Haloferax volcanii purC – phosphoribosylaminoimidazole-succinocarboxamide synthase

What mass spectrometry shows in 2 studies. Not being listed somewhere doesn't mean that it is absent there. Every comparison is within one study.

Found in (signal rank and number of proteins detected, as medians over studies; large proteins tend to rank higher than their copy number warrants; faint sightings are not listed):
- cultured cells; #830 of 2200 (1 study)

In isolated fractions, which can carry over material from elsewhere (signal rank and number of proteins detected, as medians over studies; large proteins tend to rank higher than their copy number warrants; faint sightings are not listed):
- cultured cells, soluble fraction; #230 of 2200 (1 study)
- cultured cells, membranes; #550 of 2200 (1 study)